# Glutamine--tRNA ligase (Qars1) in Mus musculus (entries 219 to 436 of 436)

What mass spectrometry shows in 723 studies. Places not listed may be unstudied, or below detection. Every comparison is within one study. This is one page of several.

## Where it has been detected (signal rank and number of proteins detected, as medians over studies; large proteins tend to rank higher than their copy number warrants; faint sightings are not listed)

- saliva | no. 950 of 2700 (1 study)
- primary hepatocytes | no. 1300 of 4900 (2 studies, 740 to 1800)
- subcutaneous adipose tissue | no. 1400 of 6200 (2 studies, 1300 to 1600)
- bone marrow-derived dendritic cells | no. 990 of 2900 (2 studies, 970 to 1000)
- hepatocytes | no. 1200 of 3900 (5 studies, 730 to 2900)
- pancreatic cancer cells | no. 1600 of 7100 (1 study)
- blood basophils | no. 1100 of 3700 (1 study)
- forebrain excitatory neurons | no. 1300 of 4700 (1 study)
- peritoneal exudate cells | no. 1300 of 4700 (1 study)
- retina | no. 1300 of 4500 (11 studies, middle half 650 to 1600)
- gastrocnemius muscle | no. 1000 of 3100 (6 studies, 550 to 1300)
- 3T3-L1 adipocytes | no. 1000 of 3000 (1 study)
- pre-B cells | no. 1000 of 3000 (2 studies, 720 to 1400)
- skeletal muscle | no. 1100 of 3500 (14 studies, middle half 960 to 1400)
- intestinal villus | no. 610 of 1000 (1 study)
- hippocampal slice culture | no. 800 of 1800 (1 study)
- Hoxb8-FL cells | no. 970 of 2600 (1 study)
- visceral adipose tissue | no. 1500 of 6300 (2 studies, 1300 to 1700)
- peritoneal macrophages | no. 1600 of 6800 (1 study)
- blood myeloid cells | no. 1500 of 6000 (1 study)
- hepatocellular carcinoma tumor | no. 650 of 1100 (1 study)
- Hoxb8-derived neutrophils | no. 1200 of 3900 (1 study)
- MIN6 cells | no. 1500 of 5600 (2 studies, 680 to 2300)
- cornea | no. 670 of 1100 (1 study)
- quadriceps muscle | no. 1100 of 3100 (3 studies, 1100 to 1200)
- C2C12 myoblasts | no. 840 of 1700 (1 study)
- soleus muscle | no. 1400 of 4500 (6 studies, 720 to 1800)
- mesangial cells | no. 1200 of 3500 (1 study)
- γδT17 cells | no. 1600 of 6100 (1 study)
- GT1-7 cells | no. 1300 of 3700 (1 study)
- colonic mucus | no. 810 of 1500 (1 study)
- adipose tissue | no. 1700 of 6500 (1 study)
- gonadal adipose tissue | no. 1700 of 6400 (1 study)
- glomerulus | no. 1400 of 4100 (4 studies, 1200 to 1600)
- superior mesenteric artery | no. 1000 of 2400 (1 study)
- splenic CD4+ T cells | no. 870 of 1700 (1 study)
- prefrontal cortex | no. 1600 of 5600 (4 studies, 1100 to 2100)
- mast cells | no. 1700 of 6600 (1 study)
- type II pneumocytes | no. 860 of 1600 (1 study)
- bone marrow-derived macrophages (Mus musculus with Mycobacterium avium) | no. 990 of 2100 (1 study)
- tendon | no. 1300 of 3600 (1 study)
- cortico-hippocampal neurons | no. 1300 of 3800 (1 study)
- aorta | no. 1400 of 4400 (3 studies, 1100 to 1700)
- extensor digitorum longus muscle | no. 1300 of 3400 (2 studies, 1000 to 1500)
- nucleus accumbens | no. 1600 of 5400 (1 study)
- forearm bone | no. 1800 of 6400 (1 study)
- brain | no. 1600 of 5400 (39 studies, middle half 1300 to 2300)
- pelvis | no. 1700 of 6100 (1 study)
- microglia | no. 1700 of 5800 (8 studies, middle half 1100 to 2400)
- Pfa1 embryonic fibroblasts | no. 980 of 1900 (1 study)
- glomerular endothelial cells | no. 1400 of 4000 (1 study)
- subcutaneous white adipose tissue | no. 1800 of 6100 (3 studies, 1200 to 2000)
- marginal zone B cells | no. 1600 of 4900 (1 study)
- brown adipose tissue | no. 1600 of 4600 (9 studies, middle half 1100 to 1900)
- splenic marginal zone B cells | no. 1600 of 4900 (1 study)
- femur | no. 1800 of 6200 (1 study)
- gonadal white adipocytes | no. 2000 of 7600 (1 study)
- epididymal white adipose tissue | no. 1600 of 4800 (3 studies, 1100 to 1900)
- sciatic nerve | no. 1900 of 6700 (4 studies, 1100 to 2600)
- mixed forebrain culture | no. 1400 of 3300 (1 study)
- calvaria | no. 1600 of 4600 (1 study)
- muscle-tendon junction | no. 1400 of 3400 (1 study)
- midbrain | no. 1700 of 5100 (1 study)
- peripheral nerve | no. 1300 of 2900 (1 study)
- LSK hematopoietic stem and progenitor cells | no. 950 of 1500 (1 study)
- flexor digitorum brevis muscle | no. 1000 of 1700 (1 study)
- cerebral cortex | no. 1800 of 4800 (12 studies, middle half 1600 to 2200)
- cultured hippocampal neurons | no. 1700 of 4400 (1 study)
- frontal cortex | no. 1900 of 5400 (2 studies, 130 to 3700)
- hippocampus | no. 1800 of 4800 (31 studies, middle half 1600 to 2200)
- cerebellum | no. 1900 of 5500 (9 studies, middle half 1500 to 2400)
- brain endothelial cells | no. 1800 of 4900 (4 studies, 1300 to 2200)
- kidney (Mus musculus with Mouse kidney parvovirus) | no. 1200 of 2100 (1 study)
- spinal cord | no. 2000 of 5300 (2 studies, 1400 to 2600)
- medial prefrontal cortex | no. 1300 of 2400 (1 study)
- splenic red pulp macrophages | no. 2200 of 6400 (1 study)
- monocytic MDSCs | no. 1200 of 1900 (1 study)
- dentate gyrus | no. 1800 of 3800 (2 studies, 1600 to 1900)
- hypothalamus | no. 2300 of 6200 (6 studies, 1500 to 2900)
- RIL-175 cells | no. 1300 of 1900 (1 study)
- back skin dermis | no. 1300 of 1900 (1 study)
- corpus callosum | no. 2200 of 5100 (2 studies, 1900 to 2500)
- cortex | no. 2000 of 4200 (3 studies, 190 to 2600)
- liver-recruited macrophages | no. 2200 of 4600 (1 study)
- abscess interface (Mus musculus with Staphylococcus aureus) | no. 1500 of 2200 (1 study)
- striatum | no. 2400 of 5400 (6 studies, 1300 to 3400)
- olfactory bulb | no. 2500 of 5200 (2 studies, 1500 to 3500)
- cerebrospinal fluid | no. 1900 of 2800 (1 study)
- brainstem | no. 2600 of 5000 (2 studies, 1300 to 3800)
- circle of Willis | no. 2600 of 4000 (1 study)
- mammary xenograft tumor (Homo sapiens with Mus musculus) | no. 5000 of 8100 (1 study)

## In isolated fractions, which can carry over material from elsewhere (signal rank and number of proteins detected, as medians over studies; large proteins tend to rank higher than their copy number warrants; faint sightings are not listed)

- primary myoblasts, cytoplasm | no. 170 of 3800 (1 study)
- J774 macrophages, light membranes | no. 160 of 3100 (1 study)
- neocortex, 80S ribosomes | no. 150 of 2200 (1 study)
- embryonic stem cells, ribosome pellet | no. 140 of 730 (1 study)
- embryonic stem cells, ribosome-associated proteins | no. 160 of 730 (1 study)
- embryonic fibroblasts, chromatin gradient fraction 2 | no. 260 of 1900 (1 study)
- liver, post-nuclear supernatant | no. 380 of 3800 (1 study)
- bone marrow, cytoplasm | no. 540 of 7300 (1 study)
- heart left ventricle, soluble fraction | no. 410 of 3800 (1 study)
- embryonic stem cells, cytosol | no. 390 of 3300 (1 study)
- neocortex, polysomes | no. 310 of 2000 (1 study)
- skeletal muscle, cytosol | no. 270 of 1500 (1 study)
- gastrocnemius muscle, soluble fraction | no. 480 of 4300 (1 study)
- leptotene/zygotene spermatocytes, chromatin | no. 310 of 1700 (1 study)
- mesothelial cells, cytosol | no. 500 of 4200 (1 study)
- Engelbreth-Holm-Swarm sarcoma, extracellular matrix | no. 320 of 1600 (1 study)
- cytotoxic T cells, extracellular vesicles | no. 330 of 1500 (1 study)
- C2C12 cells, cytoplasm | no. 750 of 6900 (1 study)
- small intestinal epithelial cells, cytosol | no. 650 of 4900 (1 study)
- embryonic fibroblasts, membranes | no. 580 of 3700 (1 study)
- pancreas, soluble fraction | no. 600 of 4000 (1 study)
- embryonic fibroblasts, cytoplasm | no. 430 of 2000 (1 study)
- iKras PDAC cells, OOPS organic phase | no. 510 of 2800 (1 study)
- MH-S cells, extracellular vesicles | no. 640 of 4300 (1 study)
- retina photoreceptor segments, photoreceptor segments | no. 550 of 3000 (1 study)
- liver, cytoplasm | no. 820 of 6600 (1 study)
- macrophages, ribosomes | no. 390 of 1400 (1 study)
- MC38 cells, culture medium | no. 440 of 1800 (1 study)
- cortical neurons, membranes | no. 480 of 1900 (1 study)
- intestinal organoids, mitochondria | no. 570 of 2700 (1 study)
- heart, membranes | no. 700 of 3800 (2 studies, 600 to 780)
- pancreatic cancer cells, culture medium | no. 600 of 2800 (1 study)
- liver, nuclear extract | no. 930 of 6500 (1 study)
- stem cells, chromatin | no. 780 of 4300 (1 study)
- lung, extracellular vesicles | no. 740 of 3600 (1 study)
- lung, nuclear extract | no. 1100 of 7400 (1 study)
- embryonic stem cells, mitotic chromosomes | no. 710 of 3100 (1 study)
- epiblast stem cells, chromatin | no. 820 of 4000 (1 study)
- embryonic stem cells, nuclear extract | no. 720 of 2700 (1 study)
- hepatic stellate cells, cytosol | no. 790 of 3100 (1 study)
- retina outer nuclear layer, outer nuclear layer | no. 810 of 3200 (1 study)
- mesothelial cells, membranes | no. 1100 of 6000 (1 study)
- brain endothelial cells, extracellular vesicles | no. 1000 of 4900 (1 study)
- retina, membranes | no. 960 of 4200 (1 study)
- cancer-associated fibroblasts, culture medium | no. 940 of 3400 (1 study)
- frontal cortex, synaptosomes | no. 890 of 3000 (1 study)
- bone marrow neutrophils, neutrophil extracellular traps | no. 1100 of 4600 (1 study)
- cortical neuron soma, soma | no. 1200 of 5800 (1 study)
- GT1-7 cells, mitochondria | no. 970 of 3400 (1 study)
- kidney, nuclear extract | no. 1400 of 7200 (1 study)
- embryonic stem cells, nucleus | no. 1200 of 5400 (2 studies, 590 to 1900)
- brain, membranes | no. 1100 of 3900 (1 study)
- gonadal white adipocytes, culture medium | no. 1500 of 6900 (1 study)
- pluripotent stem cells, chromatin | no. 1400 of 5600 (1 study)
- cerebral cortex, synaptoneurosomes | no. 1900 of 8600 (1 study)
- C2C12 cells, nucleus | no. 1600 of 5800 (1 study)
- small intestinal epithelial cells, membranes | no. 1700 of 6400 (1 study)
- bone marrow, membranes | no. 2000 of 8900 (1 study)
- brain microvessels, microvascular fragments | no. 2100 of 9100 (1 study)
- cerebral cortex, cytosol | no. 2000 of 8200 (1 study)
- embryonic stem cells, chromatin | no. 2000 of 7900 (1 study)
- hippocampus, cytosol | no. 2100 of 7800 (1 study)

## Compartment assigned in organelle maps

- cytosol | RAW264.7 cells
- cytoplasm | liver

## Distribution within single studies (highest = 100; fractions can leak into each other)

- liver 100, kidney 65, brain 47
- thymus 100, spleen 72, kidney 4, lung 4
- BV-2 cells 100, cultured microglia 61, microglia 22
- liver 100, kidney 79, brain 47
- bone marrow 100, spleen 78, small intestine 72, stomach 58, down to brain 27
- paw skin 100, dorsal root ganglion 65, sciatic nerve 20, dorsal spinal cord 15
- fractions of neural stem cells: cytosol 100, whole 55, nucleus 19
- fractions of 4T1 cells: large extracellular vesicles 100, small extracellular vesicles 74, 2800 g pellet 63, blebbisomes 59, down to motile vesicles 11

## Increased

- Lactobacillus reuteri lysate vs untreated, day 8 of differentiation [3T3-L1 adipocytes differentiated in culture]: 1.7× (n=4)
- LPS + IL-4 stimulation vs naive [primary B cells from mouse lymph nodes, activated in culture]: 1.9× (n=3)
- LPS and IL-4 (24 h) vs naive [CD19+ B cells sorted from lymph nodes of adult C57BL/6 mice]: 1.6× (n=3)
- anti-IgM (40 h) vs naive [B cells purified from lymph nodes of adult C57BL/6 mice]: 2× (n=3)
- anti-IgM + anti-CD40 (40 h) vs naive [B cells purified from lymph nodes of adult C57BL/6 mice]: 1.9× (n=3)
- anti-IgM + anti-CD40 + IL-4 (40 h) vs naive [B cells purified from lymph nodes of adult C57BL/6 mice]: 1.8× (n=3)
- anti-IgM + IL-4 (40 h) vs naive [B cells purified from lymph nodes of adult C57BL/6 mice]: 1.6× (n=3)
- CD3/CD28 stimulation for 48 h vs not stimulated, Foxk1 knockout [CD8+ T cells from wild-type mice]: 1.7× (n=4)
- HPRT1 DsiRNA lipid nanoparticles vs no lipid nanoparticles, wild type [liver of mice]: 1.5× (n=3)
- high-fat diet steatosis vs control diet [extracellular vesicles secreted from mouse liver]: 3.4× (n=10)
- hepatocyte Tsc1 knockout with RagA GTP vs wild type [livers of adult female mice after 24 h fasting]: 1.5× (n=4)
- IgE, IL-4 and IL-33 vs untreated [cultured primary mouse mast cells]: 1.5× (n=4)
- postnatal day 5 vs day 2 [oocytes isolated from mouse ovaries]: 1.9× (n=6)
- 24 h 2D culture of primary hepatocytes vs whole liver [primary hepatocytes isolated from liver of adult male C57BL/6NTac mice and 2D-cultured vs liver of adult male C57BL/6NTac mice]: 1.7× (n=8)
- activated (CD11a-positive) vs control (CD11a-negative) CD4+ T cells, in P2rx7 knockout mice [flow-sorted splenic CD4+ T cells from Plasmodium chabaudi-infected mice at day 6 of infection]: 1.9× (n=3)

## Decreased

- blastocyst vs full-grown oocyte [blastocysts from C57BL/6J female x PWK/PhJ male mice, cultured in vitro from 8-cell embryos vs full-grown oocytes of C57BL/6J female mice]: 1.7× (n=2)
- epiblast-like stem cells (72 h) vs 2iL ground state [mouse E14Tg2a embryonic stem cells]: 1.5× (n=3)
- COX10 knockout vs wild type [gastrocnemius muscle of adult male mice]: 1.8× (n=3)
- 4F mini-oocytes (day 21) vs in vivo fully grown oocytes [oocyte-like cells (mini-oocytes) induced in culture from mouse embryonic stem cells vs fully grown oocytes collected from ovaries of mice]: 1.8× (n=3)
- 8F mini-oocytes (day 21) vs in vivo fully grown oocytes [oocyte-like cells (mini-oocytes) induced in culture from mouse embryonic stem cells vs fully grown oocytes collected from ovaries of mice]: 1.9× (n=3)
- E15.5 vs E14 [neocortex lysate of CD-1 mice]: 1.7× (n=3)
- exercise training vs sedentary [triceps muscle of mice]: 1.7× (n=5)

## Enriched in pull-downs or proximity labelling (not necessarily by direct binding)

- astrocyte TurboID pull-down vs tdTomato control pull-down, both PBS-injected [streptavidin pull-downs of biotinylated proteins from cortex of adult mice with astrocyte-specific AAV expression]: 2.5× (n=3)
- TurboID-expressing cells vs untransduced cells, both with biotin and PBS [streptavidin pull-downs of biotinylated proteins from BV-2 mouse microglia expressing TurboID alone vs streptavidin pull-downs of biotinylated proteins from untransduced BV-2 mouse microglia]: quantified only in TurboID PBS (n=3)
- Twinkle-APEX2 vs empty vector [APEX2 proximity-labelling streptavidin pull-downs from mouse C2C12 myoblasts]: quantified only in Twinkle-APEX2 (n=3)
- Tfam-FLAG vs wild-type anti-FLAG pull-down, low-salt buffer [anti-FLAG pull-downs from crude mitochondria of liver of 13-week-old mice]: quantified only in FLAG low salt (n=4)
- Biotin-pd7SK pull-down vs scrambled Biotin-scr control [streptavidin pull-downs with biotinylated RNA oligonucleotides from lysate of mouse NSC-34 cells]: 160× (n=3)
- R3 peptide pull-down vs A3 control peptide pull-down [pull-downs with biotinylated peptides from sciatic nerve axoplasm of mice]: quantified only in R3 peptide (n=3)
- R4 peptide pull-down vs N4 control peptide pull-down [pull-downs with biotinylated peptides from sciatic nerve axoplasm of mice]: quantified only in R4 peptide (n=3)
- B2 SINE 5' fragment RNA pull-down vs biotin-only pull-down [sciatic nerve axoplasm of mice, pulled down with biotinylated RNA]: 4.2× (n=3)
- B2 SINE 3' fragment RNA pull-down vs biotin-only pull-down [sciatic nerve axoplasm of mice, pulled down with biotinylated RNA]: 3.3× (n=3)
- PSD-targeted TurboID vs no TurboID [streptavidin pull-downs from somatosensory cortex of Tlx3-Cre mice (layer 5 IT neurons)]: 2.6× (n=2)
- PSD-targeted TurboID vs no TurboID [streptavidin pull-downs from somatosensory cortex of Sim1-Cre mice (layer 5 PT neurons)]: 2.4× (n=2)
- Anxa1-Cre APEX2 pull-down vs Cre-negative control, Lrrk2 G2019S vehicle [streptavidin pull-downs of APEX2-biotinylated proteins from the substantia nigra pars compacta of adult mice with Anxa1-Cre-targeted dopamine neurons]: quantified only in G2019S vehicle (n=3)

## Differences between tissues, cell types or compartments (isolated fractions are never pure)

- MoVes vs small EVs [extracellular vesicles from mouse 4T1 breast cancer cells]: 6.2× lower (n=3)
- MoVes vs large EVs [extracellular vesicles from mouse 4T1 breast cancer cells]: 11× lower (n=3)
- isolated brain endothelial cells vs full brain tissue [Mus musculus]: 1.8× higher (n=4)
- dorsal spinal cord vs dorsal root ganglia [Mus musculus]: 4.1× lower (n=6)
- kidney vs brain [Mus musculus]: 1.4× higher (n=2)
- kidney vs brain [Mus musculus]: 1.7× higher (n=2)
- kidney vs liver, ZT4 [Mus musculus nuclear extract]: 1.7× lower (n=3)
- kidney vs liver, ZT7 [Mus musculus nuclear extract]: 1.6× lower (n=3)
- liver vs brain [Mus musculus]: 2.1× higher (n=2)
- lung vs liver, ZT7 [Mus musculus nuclear extract]: 2.1× lower (n=3)
- nucleus vs whole cell input [mouse neural stem cells]: 2.8× lower (n=4)
- nucleus vs cytosol [mouse neural stem cells]: 5.3× lower (n=4)
- outer nuclear layer vs photoreceptor segments, in control mice [Mus musculus]: 1.8× lower (n=6)
- TIS vs parental cell lysate [Mus musculus T-cell blasts]: 4.6× lower (n=3)
- exosomes vs parental cell lysate [Mus musculus T-cell blasts]: 6× lower (n=3)
- TIS vs parental cell lysate [Mus musculus T-cell blasts]: 2.8× lower (n=3)
- exosomes vs parental cell lysate [Mus musculus T-cell blasts]: 2.9× lower (n=3)

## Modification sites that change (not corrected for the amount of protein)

- S70 phosphorylation (Q8BML9): long-acting glucagon analogue vs vehicle, chow diet [liver of mice]: 5× higher (n=4)
- S70 phosphorylation (Q8BML9): compound 258 (2 h) vs vehicle (2 h) [muscle bundles of mice]: 3.3× higher (n=5)
- S70 phosphorylation (Q8BML9): day 3 vs day 1 after plating, Erk1 R84H [mouse NIH3T3 cell clones stably expressing human Erk1]: 4.9× higher (n=3)